# MVP (Major vault protein), Homo sapiens (entries 1 to 266 of 1332)

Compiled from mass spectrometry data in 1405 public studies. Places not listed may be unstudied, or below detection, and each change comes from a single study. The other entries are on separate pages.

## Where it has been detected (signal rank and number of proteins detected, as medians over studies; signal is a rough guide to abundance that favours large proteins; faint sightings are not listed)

oocytes	#1 of 1900 (1 study)
2-cell embryo	#4 of 6100 (1 study)
germinal vesicle oocytes	#4 of 6000 (1 study)
blastocyst	#4 of 5800 (1 study)
bone marrow-derived mesenchymal stromal cells	#7 of 650 (1 study)
AsPC-1 cells	#35 of 4000 (3 studies, 32 to 42)
ABC-1 cells	#33 of 3300 (1 study)
lung microvascular endothelial cells	#39 of 4600 (1 study)
Tig120 fibroblasts	#35 of 3500 (1 study)
placenta barrier model	#50 of 7000 (1 study)
osteoblasts	#53 of 7100 (1 study)
pericytes	#52 of 6500 (1 study)
internal thoracic artery endothelial cells	#37 of 3000 (1 study)
HCA2 fibroblasts	#31 of 2000 (1 study)
kidney tubular epithelial cells	#74 of 9200 (1 study)
myospheres	#42 of 2500 (1 study)
pericytes (Homo sapiens with Severe acute respiratory syndrome coronavirus 2)	#72 of 6500 (1 study)
WI-38 cells	#45 of 2500 (1 study)
gingival fibroblasts (Homo sapiens with Human alphaherpesvirus 1)	#67 of 5200 (1 study)
cultured breast cell line	#78 of 6900 (1 study)
MRC-5 cells (Homo sapiens with Simian adenovirus Y25 with Severe acute respiratory syndrome coronavirus 2)	#72 of 5900 (1 study)
LS1034 cells	#84 of 7900 (1 study)
trophectoderm stem cells	#52 of 3000 (1 study)
renal proximal tubular epithelial cells	#83 of 7500 (1 study)
bone marrow mesenchymal stem cells	#61 of 4000 (3 studies, 59 to 470)
foreskin fibroblasts	#53 of 3000 (3 studies, 53 to 320)
colon goblet cells	#80 of 6800 (1 study)
renal proximal tubular epithelial cells (Homo sapiens with BK polyomavirus)	#85 of 7500 (1 study)
pericytes (Homo sapiens with Human immunodeficiency virus 1 with Severe acute respiratory syndrome coronavirus 2)	#81 of 6500 (1 study)
endothelial cells	#52 of 2700 (2 studies, 45 to 59)
skin fibroblasts	#65 of 3900 (10 studies, middle half 46 to 160)
valve interstitial cells	#93 of 7600 (1 study)
luminal progenitor cells	#82 of 5800 (1 study)
metastatic pancreatic ductal adenocarcinoma tumor	#90 of 7000 (1 study)
intestinal epithelial cell monolayers	#84 of 5500 (1 study)
lung endothelial cells	#110 of 8500 (1 study)
bronchial epithelial cells (Homo sapiens with Severe acute respiratory syndrome coronavirus 2)	#90 of 5400 (1 study)
iris	#65 of 2800 (1 study)
bone marrow mesenchymal progenitor cells	#73 of 3500 (1 study)
colon mucosa	#76 of 3700 (4 studies, 56 to 78)
SW1710 cells	#63 of 2500 (1 study)
3D bone model	#73 of 3300 (1 study)
bronchial epithelial cells (Homo sapiens with Severe acute respiratory syndrome-related coronavirus)	#93 of 5400 (1 study)
cancer-associated fibroblasts	#100 of 6700 (2 studies, 36 to 170)
HPAF-II cells	#67 of 2700 (3 studies, 62 to 150)
nasal epithelium ALI culture (Homo sapiens with Severe acute respiratory syndrome coronavirus 2)	#86 of 4300 (1 study)
kidney endothelial cells	#120 of 8500 (1 study)
dental pulp stem cells	#89 of 4400 (1 study)
SW1990 cells	#110 of 7000 (1 study)
A549-hACE2 cells	#110 of 6700 (1 study)
brain microvascular endothelial cells	#95 of 4900 (5 studies, 87 to 180)
NUGC cells	#65 of 2200 (1 study)
HFFF-TERT fibroblasts (Homo sapiens with human cytomegalovirus)	#110 of 5800 (1 study)
enteroids	#110 of 6300 (1 study)
SNU-423 cells	#110 of 6600 (1 study)
nasal epithelium ALI culture	#92 of 4300 (1 study)
alveolar type 2 epithelial cells	#72 of 2600 (1 study)
brain endothelial cells	#130 of 8500 (1 study)
pancreatic tumor epithelium	#80 of 3200 (1 study)
honeycomb cyst airway	#85 of 3500 (1 study)
U-87 MG cells	#100 of 5200 (4 studies, 61 to 200)
HFFF-TERT fibroblasts	#120 of 6900 (2 studies, 67 to 170)
HFFF-TERT fibroblasts (Homo sapiens with Vaccinia virus)	#120 of 6900 (2 studies, 74 to 170)
bronchial epithelial cells	#89 of 3700 (3 studies, 41 to 140)
metastatic tumor	#67 of 2100 (1 study)
hepatic stellate cells	#120 of 6400 (1 study)
cholangiocytes	#130 of 7500 (1 study)
cartilage chondrocytes	#83 of 3100 (1 study)
BJ-5ta cells	#120 of 6400 (1 study)
limbal epithelial stem cells	#96 of 4100 (1 study)
transplanted colon organoids	#100 of 4700 (1 study)
ileal surface epithelium	#49 of 1100 (1 study)
meibomian gland carcinoma cells	#93 of 3800 (1 study)
HFF-1 cells (Homo sapiens with Human betaherpesvirus 5)	#110 of 5100 (1 study)
intestinal organoid monolayers (Homo sapiens with microbial community)	#120 of 6300 (1 study)
fibroblasts (Homo sapiens with Murine respirovirus)	#130 of 7300 (1 study)
ovarian clear cell carcinoma cells	#120 of 6100 (1 study)
bone marrow stromal stem cells	#95 of 3700 (1 study)
TIG-3 cells	#130 of 6700 (1 study)
OKF6/TERT1 cells	#100 of 4100 (1 study)
A549-hACE2 cells (Homo sapiens with Severe acute respiratory syndrome coronavirus 2)	#130 of 6700 (1 study)
HFFF2 cells	#130 of 6700 (1 study)
EA.hy926 cells	#140 of 7900 (2 studies, 120 to 160)
pancreatic cancer cell lines	#95 of 3500 (1 study)
proximal tubular epithelial cells	#130 of 6400 (1 study)
liver endothelial cells	#150 of 8400 (1 study)
aortic smooth muscle cells	#120 of 5300 (1 study)
aortic endothelial cells	#130 of 6100 (2 studies)
liver sinusoidal endothelial cells	#140 of 6800 (1 study)
lung tumor	#120 of 4700 (5 studies, 64 to 210)
HFF cells infected with parasites (Toxoplasma gondii with Homo sapiens)	#110 of 4000 (1 study)
pleura	#130 of 5500 (1 study)
RPTEC/TERT1 cells	#100 of 3300 (2 studies, 90 to 110)
THP-1 macrophages (Homo sapiens with Vaccinia virus)	#150 of 7200 (1 study)
H441 cells	#160 of 7600 (3 studies, 52 to 270)
tumor	#140 of 6200 (1 study)
coronary artery smooth muscle cells	#110 of 3600 (2 studies, 92 to 120)
fibroblasts (Homo sapiens with human cytomegalovirus)	#150 of 6600 (1 study)
MRC-5 cells	#110 of 3500 (3 studies, 68 to 130)
mesenchymal stem cells	#130 of 4800 (4 studies, 36 to 300)
pancreatic neuroendocrine neoplasm	#150 of 7000 (1 study)
low-grade serous ovarian cancer cells	#110 of 3400 (1 study)
blood outgrowth endothelial cells	#170 of 8300 (1 study)
ileum	#110 of 3500 (1 study)
ovarian carcinoma	#120 of 4400 (1 study)
SK-OV-3 cells	#120 of 3900 (5 studies, 82 to 360)
circulating osteoprogenitor cells	#100 of 2900 (1 study)
DKFZ-BT66 cells	#140 of 5700 (1 study)
colorectal tumor	#120 of 4000 (5 studies, 74 to 230)
colorectal cancer organoids	#130 of 4600 (4 studies, 64 to 470)
skeletal muscle myotubes	#110 of 3400 (2 studies, 44 to 180)
GAMG cells	#160 of 7000 (2 studies, 83 to 240)
pancreatic tumor	#140 of 5100 (4 studies, 130 to 150)
Calu-3 cells (Homo sapiens with Severe acute respiratory syndrome coronavirus 2)	#170 of 7400 (4 studies, 120 to 560)
cardiac endothelial cells	#180 of 8400 (1 study)
air-liquid interface bronchial epithelial cultures (Homo sapiens with Rhinovirus C)	#89 of 1900 (1 study)
Hs 578T cells	#160 of 5600 (2 studies, 140 to 180)
dermal lymphatic endothelial cells	#140 of 4600 (1 study)
pancreatic ductal adenocarcinoma xenograft (Homo sapiens with Mus musculus)	#110 of 2800 (1 study)
coronary artery endothelial cells	#130 of 3900 (4 studies, 63 to 200)
Hs68 cells	#73 of 1200 (1 study)
colon	#140 of 4300 (9 studies, middle half 100 to 250)
SGBS preadipocytes	#110 of 2600 (1 study)
colon organoids	#130 of 3300 (3 studies, 59 to 280)
SKOV3-IP1 cells	#180 of 6300 (1 study)
BT-549 cells	#170 of 5900 (4 studies, 63 to 220)
kidney tubulointerstitium	#180 of 6800 (1 study)
HFFF-TERT fibroblasts (Homo sapiens with Human betaherpesvirus 5)	#190 of 7000 (2 studies, 180 to 200)
Hs 766T cells	#110 of 2400 (2 studies, 94 to 130)
dermal fibroblasts	#170 of 5300 (10 studies, middle half 99 to 230)
liver metastasis	#190 of 7000 (1 study)
brown adipocytes	#130 of 3100 (1 study)
astrocytes (Homo sapiens with Severe acute respiratory syndrome coronavirus 2)	#170 of 5600 (1 study)
UPMM2 cells	#130 of 3000 (1 study)
kidney cortex	#160 of 4600 (2 studies, 120 to 200)
GP2d cells	#180 of 6200 (1 study)
fibroblasts	#180 of 5700 (6 studies, 110 to 890)
embryo	#83 of 1200 (1 study)
HUVEC	#190 of 6000 (7 studies, 39 to 370)
organotypic epidermis	#200 of 6700 (1 study)
monocytes (Homo sapiens with Zika virus)	#130 of 2800 (1 study)
ovarian tumor	#210 of 7300 (3 studies, 210 to 370)
NCI-H929 cells	#230 of 8500 (1 study)
RPE1 cells	#140 of 3000 (6 studies, 65 to 340)
epithelium overlying fibroblastic foci	#130 of 2500 (1 study)
A-498 cells	#190 of 5300 (2 studies, 160 to 210)
epithelial cells	#140 of 2900 (1 study)
small airway	#130 of 2600 (1 study)
NCI-H1568 cells	#220 of 7200 (1 study)
A549 cells (Homo sapiens with Simian adenovirus Y25 with Severe acute respiratory syndrome coronavirus 2)	#210 of 6400 (1 study)
HCCLM3 cells	#200 of 5800 (1 study)
testis	#160 of 3900 (2 studies, 58 to 260)
ARPE-19 cells	#210 of 6600 (2 studies, 97 to 320)
SK-N-SH cells (Homo sapiens with Severe acute respiratory syndrome coronavirus 2)	#180 of 4600 (1 study)
mature monocyte-derived dendritic cells (Homo sapiens with human herpesvirus 2)	#160 of 3800 (1 study)
DKFZ-BT40 cells	#200 of 5600 (1 study)
low-density neutrophils	#150 of 3200 (1 study)
CD4+CCR6+ T cells	#190 of 5000 (1 study)
MCF7 and T47D cells	#240 of 7400 (1 study)
RCC4 cells	#220 of 6300 (1 study)
cancer cell lines	#230 of 6600 (1 study)
upper respiratory tract swabs (Homo sapiens with Severe acute respiratory syndrome coronavirus 2)	#97 of 1200 (1 study)
colorectal adenoma	#200 of 5200 (2 studies, 170 to 230)
NCI-H838 cells	#160 of 3100 (1 study)
patient-derived tumoroids	#230 of 6600 (1 study)
BJ fibroblasts	#140 of 2500 (1 study)
786-O cells	#110 of 1600 (3 studies, 95 to 680)
bone marrow mesenchymal stromal cells	#200 of 4800 (2 studies, 96 to 300)
podocytes	#150 of 2700 (2 studies, 120 to 170)
LM2 cells	#240 of 7400 (1 study)
BT12 cells	#140 of 2400 (1 study)
myoblasts	#150 of 2700 (2 studies, 130 to 170)
proximal colon	#120 of 1600 (1 study)
urothelial cells (Homo sapiens with BK polyomavirus)	#260 of 7500 (1 study)
myoblasts (Homo sapiens with Zika virus)	#170 of 3300 (1 study)
A549 cells (Homo sapiens with Severe acute respiratory syndrome coronavirus 2)	#190 of 4100 (4 studies, 130 to 550)
fibroblasts (Homo sapiens with Human betaherpesvirus 5)	#250 of 6900 (1 study)
distal colon	#120 of 1600 (1 study)
hCMEC/D3 cells	#220 of 5500 (2 studies, 200 to 240)
low-grade serous ovarian carcinoma cell lines	#220 of 5500 (1 study)
endometrial stromal cells	#110 of 1300 (1 study)
monocyte-derived mature dendritic cells (Homo sapiens with Human alphaherpesvirus 2)	#190 of 3900 (1 study)
urothelial cells	#260 of 7500 (1 study)
UMRC-2 cells	#150 of 2400 (1 study)
adipose-derived stem cells	#170 of 3100 (1 study)
bone marrow stromal cells	#160 of 2800 (2 studies, 110 to 220)
ACHN cells	#190 of 3400 (1 study)
hTERT RPE-1 cells	#270 of 7100 (3 studies, 61 to 380)
mature monocyte-derived dendritic cells	#200 of 3800 (1 study)
induced regulatory T cells	#190 of 3500 (1 study)
testicular peritubular cells	#160 of 2600 (2 studies, 75 to 250)
pancreatic stroma	#150 of 2000 (1 study)
IGROV1 cells	#240 of 5200 (1 study)
tubulointerstitium	#120 of 1300 (1 study)
1BR3-hTERT cells	#280 of 7400 (1 study)
Capan-2 cells	#160 of 2400 (3 studies, 130 to 200)
granulosa cells	#210 of 4000 (4 studies, 150 to 590)
CFPAC-1 cells	#160 of 2200 (2 studies, 150 to 170)
A549 cells (Homo sapiens with Influenza B virus)	#250 of 5300 (1 study)
Caki-2 cells	#160 of 2100 (2 studies, 120 to 200)
Calu-3 cells	#290 of 7400 (2 studies, 160 to 430)
adrenal gland	#270 of 6300 (3 studies, 140 to 450)
CaOV3 cells	#240 of 5000 (1 study)
peripheral blood mononuclear cells	#270 of 5900 (5 studies, 120 to 810)
RC-K8 cells	#310 of 7800 (1 study)
KGN cells	#220 of 4100 (3 studies, 98 to 260)
HSMM-C3 cells	#220 of 4100 (1 study)
monocyte-derived mature dendritic cells (Homo sapiens with Human alphaherpesvirus 1)	#220 of 3900 (1 study)
decidua	#150 of 1900 (1 study)
astrocytes (Homo sapiens with Human immunodeficiency virus 1 with Severe acute respiratory syndrome coronavirus 2)	#260 of 5600 (1 study)
HFF-1 cells	#240 of 4700 (4 studies, 120 to 400)
UPMM3 cells	#200 of 3200 (1 study)
tumor pericytes	#260 of 5600 (1 study)
urothelial tumoroids	#220 of 3800 (1 study)
memory T cells	#260 of 5500 (1 study)
iPSC-derived astrocytes (Homo sapiens with JC polyomavirus)	#310 of 7600 (1 study)
giant cell tumor of bone cells	#300 of 7000 (1 study)
monocyte-derived macrophages	#210 of 3400 (11 studies, middle half 120 to 300)
monocyte-derived mature dendritic cells	#220 of 3900 (1 study)
gastric tumor tissue	#140 of 1500 (1 study)
gastric cancer cell lines	#310 of 7500 (1 study)
VL-17A cells	#280 of 6100 (1 study)
conventional CD4+ T cells	#200 of 3000 (1 study)
ocular surface	#140 of 1600 (1 study)
pancreatic tumor stroma	#160 of 1900 (1 study)
LS180 cells	#380 of 11000 (1 study)
ascending colon	#170 of 2300 (1 study)
neutrophils	#200 of 3100 (4 studies, 120 to 310)
ERα-CALUX cells	#250 of 4700 (1 study)
small intestine epithelium	#110 of 890 (1 study)
A549 cells	#290 of 6200 (33 studies, middle half 220 to 480)
dermal microvascular endothelial cells	#300 of 6700 (2 studies, 70 to 540)
mesangial cells	#310 of 6800 (1 study)
WM239A cells	#320 of 7200 (1 study)
CD8+ CAR-T cells	#300 of 6400 (1 study)
exocrine pancreas parenchyma	#190 of 2500 (1 study)
endothelial colony forming cells	#340 of 8300 (1 study)
NCH82 cells	#190 of 2600 (1 study)
umbilical vein endothelial cells	#250 of 4100 (6 studies, 200 to 430)
IMR-90 cells	#330 of 7500 (1 study)
cardiac fibroblasts	#220 of 3200 (2 studies, 75 to 360)
astrocytes	#240 of 4000 (3 studies, 130 to 360)
lung adenocarcinoma cells	#290 of 5600 (3 studies, 220 to 490)
H4 cells	#280 of 5100 (1 study)
MKN cells	#180 of 2200 (1 study)
RERF-LC-KJ cells	#220 of 3300 (1 study)
sonicate fluid	#210 of 2700 (1 study)
mature monocyte-derived dendritic cells (Homo sapiens with human herpesvirus 1)	#240 of 3800 (1 study)
AGS cells	#290 of 5300 (3 studies, 230 to 440)
naive T cells	#300 of 5400 (1 study)
AC16 cells (Homo sapiens with Severe acute respiratory syndrome coronavirus 2)	#270 of 4400 (1 study)
alveoli	#150 of 1400 (1 study)
monocyte-derived dendritic cells	#190 of 2100 (1 study)
activated CD4+ T cells	#240 of 3400 (1 study)
kidney tubules	#290 of 5000 (1 study)
HFF-1 cells (Homo sapiens with Monkeypox virus)	#230 of 3000 (1 study)
terminal ileum	#160 of 1500 (1 study)
skin-derived mast cells	#260 of 4100 (1 study)
A549 cells (Homo sapiens with Human adenovirus C serotype 5)	#310 of 5600 (1 study)
maternal-fetal contact region	#150 of 1200 (1 study)
N/TERT keratinocytes	#290 of 4700 (1 study)
H226 cells	#240 of 3100 (1 study)
mitral valve	#240 of 3000 (1 study)
CD8+ T cell clones	#230 of 2800 (1 study)
medulla-derived Silk-Ovarioids	#110 of 580 (1 study)
AML blasts	#340 of 5800 (2 studies, 230 to 440)